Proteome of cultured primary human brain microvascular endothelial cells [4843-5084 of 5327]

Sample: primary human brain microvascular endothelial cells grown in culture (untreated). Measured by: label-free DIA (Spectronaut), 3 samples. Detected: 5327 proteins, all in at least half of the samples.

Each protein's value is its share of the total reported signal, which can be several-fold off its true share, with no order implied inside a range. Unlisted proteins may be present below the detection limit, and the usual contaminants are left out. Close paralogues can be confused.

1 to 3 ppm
gene	protein name
ABCB8	Mitochondrial potassium channel ATP-binding subunit
ABHD5	1-acylglycerol-3-phosphate O-acyltransferase ABHD5
AFF4	AF4/FMR2 family member 4
AGTPBP1	Cytosolic carboxypeptidase 1
AHR	Aryl hydrocarbon receptor
AIFM2	Ferroptosis suppressor protein 1
ALG13	UDP-N-acetylglucosamine transferase subunit ALG13
ALG8	Dolichyl pyrophosphate Glc1Man9GlcNAc2 alpha-1,3-glucosyltransferase
ALS2	Alsin
ANKMY2	Ankyrin repeat and MYND domain-containing protein 2
AP4M1	AP-4 complex subunit mu-1
AP4S1	AP-4 complex subunit sigma-1
APTX	Aprataxin
ARFRP1	ADP-ribosylation factor-related protein 1
ASH2L	Set1/Ash2 histone methyltransferase complex subunit ASH2
AVL9	Late secretory pathway protein AVL9 homolog
B4GAT1	Beta-1,4-glucuronyltransferase 1
BAIAP2	BAR/IMD domain-containing adapter protein 2
BAZ2A	Bromodomain adjacent to zinc finger domain protein 2A
BMP6	Bone morphogenetic protein 6
BRAP	BRCA1-associated protein
BTN2A1	Butyrophilin subfamily 2 member A1
C14orf119	Uncharacterized protein C14orf119
C2CD2	C2 domain-containing protein 2
CASTOR2	Cytosolic arginine sensor for mTORC1 subunit 2
CCDC92	Coiled-coil domain-containing protein 92
CDAN1	Codanin-1
CDK16	Cyclin-dependent kinase 16
CHAF1B	Chromatin assembly factor 1 subunit B
CHD2	Chromodomain-helicase-DNA-binding protein 2
CHTF18	Chromosome transmission fidelity protein 18 homolog
CIC	Protein capicua homolog
CKS1B	Cyclin-dependent kinases regulatory subunit 1
COL5A2	Collagen alpha-2(V) chain
COL6A1	Collagen alpha-1(VI) chain
CPNE8	Copine-8
CROT	Peroxisomal carnitine O-octanoyltransferase
CTDSP1	Carboxy-terminal domain RNA polymerase II polypeptide A small phosphatase 1
CXorf56	
CYB5R4	Cytochrome b5 reductase 4
DAXX	Death domain-associated protein 6
DCAF11	DDB1- and CUL4-associated factor 11
DDA1	DET1- and DDB1-associated protein 1
DDX28	Probable ATP-dependent RNA helicase DDX28
DHRSX	Polyprenol dehydrogenase
DIAPH3	Protein diaphanous homolog 3
DIP2A	Disco-interacting protein 2 homolog A
DIPK2B	Divergent protein kinase domain 2B
DMAC2	Distal membrane-arm assembly complex protein 2
DRAP1	Dr1-associated corepressor
DTNA	Dystrobrevin alpha
DUS2	tRNA-dihydrouridine(20) synthase [NAD(P)+]-like
EGFL7	Epidermal growth factor-like protein 7
EIF1AD	Probable RNA-binding protein EIF1AD
ELK3	ETS domain-containing protein Elk-3
ELL	RNA polymerase II elongation factor ELL
EP400	E1A-binding protein p400
FADS3	Fatty acid desaturase 3
FARS2	Phenylalanine--tRNA ligase, mitochondrial
FBXO3	F-box only protein 3
FOSL1	Fos-related antigen 1
FPGS	Folylpolyglutamate synthase, mitochondrial
FPGT	Fucose-1-phosphate guanylyltransferase
FRA10AC1	Protein FRA10AC1
FRMD4A	FERM domain-containing protein 4A
FRMD4B	FERM domain-containing protein 4B
FSD1	Fibronectin type III and SPRY domain-containing protein 1
GALNT10	Polypeptide N-acetylgalactosaminyltransferase 10
GALT	Galactose-1-phosphate uridylyltransferase
GFOD1	Glucose-fructose oxidoreductase domain-containing protein 1
GFOD2	Glucose-fructose oxidoreductase domain-containing protein 2
GHDC	GH3 domain-containing protein
GLIPR1	Glioma pathogenesis-related protein 1
GNA12	Guanine nucleotide-binding protein subunit alpha-12
GNPDA2	Glucosamine-6-phosphate deaminase 2
GTF2H4	General transcription factor IIH subunit 4
GULP1	PTB domain-containing engulfment adapter protein 1
HACE1	E3 ubiquitin-protein ligase HACE1
HAUS4	HAUS augmin-like complex subunit 4
HELLS	Lymphoid-specific helicase
HERC2	E3 ubiquitin-protein ligase HERC2
HOXA5	Homeobox protein Hox-A5
HPS3	BLOC-2 complex member HPS3
IFT74	Intraflagellar transport protein 74 homolog
INIP	SOSS complex subunit C
INTS14	Integrator complex subunit 14
INTS8	Integrator complex subunit 8
IQSEC1	IQ motif and SEC7 domain-containing protein 1
IRF6	Interferon regulatory factor 6
ISCA2	Iron-sulfur cluster assembly 2 homolog, mitochondrial
ISG20	Interferon-stimulated gene 20 kDa protein
ITPKC	Inositol-trisphosphate 3-kinase C
JAG1	Protein jagged-1
JAG2	Protein jagged-2
KAT7	Histone acetyltransferase KAT7
KAT8	Histone acetyltransferase KAT8
KCTD15	BTB/POZ domain-containing protein KCTD15
KCTD9	BTB/POZ domain-containing protein KCTD9
KDM2A	Lysine-specific demethylase 2A
KHNYN	Protein KHNYN
KIAA0100	
KIF15	Kinesin-like protein KIF15
KRI1	Protein KRI1 homolog
LDLRAP1	Low density lipoprotein receptor adapter protein 1
LIPG	Endothelial lipase
LMCD1	LIM and cysteine-rich domains protein 1
LRRC1	Leucine-rich repeat-containing protein 1
LTN1	E3 ubiquitin-protein ligase listerin
MAF1	Repressor of RNA polymerase III transcription MAF1 homolog
MARF1	Meiosis regulator and mRNA stability factor 1
MAST4	Microtubule-associated serine/threonine-protein kinase 4
MCUB	Calcium uniporter regulatory subunit MCUb, mitochondrial
MECP2	Methyl-CpG-binding protein 2
METTL15	12S rRNA N(4)-cytidine methyltransferase METTL15
METTL5	rRNA N(6)-adenosine-methyltransferase METTL5
METTL9	Protein-L-histidine N-pros-methyltransferase
MGRN1	E3 ubiquitin-protein ligase MGRN1
MIDEAS	Mitotic deacetylase-associated SANT domain protein
MIF4GD	MIF4G domain-containing protein
MINK1	Misshapen-like kinase 1
MITD1	MIT domain-containing protein 1
MLF2	Myeloid leukemia factor 2
MMAA	Methylmalonic aciduria type A protein, mitochondrial
MOB3A	MOB kinase activator 3A
MORF4L1	Mortality factor 4-like protein 1
MRPL35	Large ribosomal subunit protein bL35m
MRPS10	Small ribosomal subunit protein uS10m
MTARC2	Mitochondrial amidoxime reducing component 2
MTCL1	Microtubule cross-linking factor 1
MTERF4	Transcription termination factor 4, mitochondrial
MUL1	Mitochondrial ubiquitin ligase activator of NFKB 1
N4BP1	NEDD4-binding protein 1
NAF1	H/ACA ribonucleoprotein complex non-core subunit NAF1
NCAPH2	Condensin-2 complex subunit H2
NIPSNAP3A	Protein NipSnap homolog 3A
NLRP2	NACHT, LRR and PYD domains-containing protein 2
NSMCE3	Non-structural maintenance of chromosomes element 3 homolog
NSMCE4A	Non-structural maintenance of chromosomes element 4 homolog A
NUDT15	Nucleotide triphosphate diphosphatase NUDT15
NUP42	Nucleoporin NUP42
NVL	Nuclear valosin-containing protein-like
OGFOD1	Prolyl 3-hydroxylase OGFOD1
ORC3	Origin recognition complex subunit 3
OSBPL5	Oxysterol-binding protein-related protein 5
PACS2	Phosphofurin acidic cluster sorting protein 2
PDCD2	Programmed cell death protein 2
PDE4DIP	Myomegalin
PDK1	[Pyruvate dehydrogenase (acetyl-transferring)] kinase isozyme 1, mitochondrial
PDLIM3	PDZ and LIM domain protein 3
PDZD11	PDZ domain-containing protein 11
PEX16	Peroxisomal membrane protein PEX16
PHETA2	Sesquipedalian-2
PHF14	PHD finger protein 14
PHF3	PHD finger protein 3
PI4KB	Phosphatidylinositol 4-kinase beta
PIH1D1	PIH1 domain-containing protein 1
PIK3C2B	Phosphatidylinositol 4-phosphate 3-kinase C2 domain-containing subunit beta
PIK3CA	Phosphatidylinositol 4,5-bisphosphate 3-kinase catalytic subunit alpha isoform
PKD2	Polycystin-2
PLCD1	1-phosphatidylinositol 4,5-bisphosphate phosphodiesterase delta-1
PLEKHG2	Pleckstrin homology domain-containing family G member 2
PMF1	Polyamine-modulated factor 1
PMS2	Mismatch repair endonuclease PMS2
POLG	DNA polymerase subunit gamma-1
POLR2J3/POLR2J	DNA-directed RNA polymerase II subunit RPB11-b2
POLR3E	DNA-directed RNA polymerase III subunit RPC5
POLR3F	DNA-directed RNA polymerase III subunit RPC6
PPM1B	Protein phosphatase 1B
PPP1R11	E3 ubiquitin-protein ligase PPP1R11
PRMT7	Protein arginine N-methyltransferase 7
PTK7	Inactive tyrosine-protein kinase 7
RARS2	Probable arginine--tRNA ligase, mitochondrial
RBM4B	RNA-binding protein 4B
RENBP	N-acylglucosamine 2-epimerase
REPIN1	DNA-binding protein REPIN1
RIF1	Telomere-associated protein RIF1
RIOX2	Ribosomal oxygenase 2
RMC1	Regulator of MON1-CCZ1 complex
RMND5A	E3 ubiquitin-protein transferase RMND5A
RND3	Rho-related GTP-binding protein RhoE
RNF123	E3 ubiquitin-protein ligase RNF123
RNF5	E3 ubiquitin-protein ligase RNF5
RPUSD2	Pseudouridylate synthase RPUSD2
RRP1	Ribosomal RNA processing protein 1 homolog A
RSF1	Remodeling and spacing factor 1
RUFY2	RUN and FYVE domain-containing protein 2
S100A9	Protein S100-A9
SAP130	Histone deacetylase complex subunit SAP130
SCAF11	Protein SCAF11
SELENOS	Selenoprotein S
SETDB1	Histone-lysine N-methyltransferase SETDB1
SIRT1	NAD-dependent protein deacetylase sirtuin-1
SLC39A7	Zinc transporter SLC39A7
SMC5	Structural maintenance of chromosomes protein 5
SMG5	Nonsense-mediated mRNA decay factor SMG5
SOS1	Son of sevenless homolog 1
SPHK2	Sphingosine kinase 2
ST3GAL1	CMP-N-acetylneuraminate-beta-galactosamide-alpha-2,3-sialyltransferase 1
STON1	Stonin-1
TAF10	Transcription initiation factor TFIID subunit 10
TAF6	Transcription initiation factor TFIID subunit 6
TAF7	Transcription initiation factor TFIID subunit 7
TERF2	Telomeric repeat-binding factor 2
TFE3	Transcription factor E3
THSD4	Thrombospondin type-1 domain-containing protein 4
TIMMDC1	Complex I assembly factor TIMMDC1, mitochondrial
TMED8	Protein TMED8
TMEM161A	Transmembrane protein 161A
TMEM181	Transmembrane protein 181
TMEM87A	Transmembrane protein 87A
TNFAIP2	Tumor necrosis factor alpha-induced protein 2
TNFRSF1B	Tumor necrosis factor receptor superfamily member 1B
TNS3	Tensin-3
TOR3A	Torsin-3A
TPBG	Trophoblast glycoprotein
TPST2	Protein-tyrosine sulfotransferase 2
TRIM38	E3 ubiquitin-protein ligase TRIM38
TRMU	Mitochondrial tRNA-specific 2-thiouridylase 1
TTI2	TELO2-interacting protein 2
TUBGCP6	Gamma-tubulin complex component 6
TXNDC11	Thioredoxin domain-containing protein 11
TXNDC16	Thioredoxin domain-containing protein 16
UEVLD	Ubiquitin-conjugating enzyme E2 variant 3
UNC13B	Protein unc-13 homolog B
UNC93B1	Protein unc-93 homolog B1
UPF3B	Regulator of nonsense transcripts 3B
URB1	Nucleolar pre-ribosomal-associated protein 1
UROS	
USP28	Ubiquitin carboxyl-terminal hydrolase 28
USP32	Ubiquitin carboxyl-terminal hydrolase 32
UXS1	UDP-glucuronic acid decarboxylase 1
VEPH1	Ventricular zone-expressed PH domain-containing protein homolog 1
VIRMA	Protein virilizer homolog
WDR81	WD repeat-containing protein 81
WDR91	WD repeat-containing protein 91
YEATS2	YEATS domain-containing protein 2
ZDHHC12	Palmitoyltransferase ZDHHC12
ZDHHC5	Palmitoyltransferase ZDHHC5
ZFP91	E3 ubiquitin-protein ligase ZFP91
ZMYM4	Zinc finger MYM-type protein 4
ZNF24	Zinc finger protein 24
ZNHIT2	Zinc finger HIT domain-containing protein 2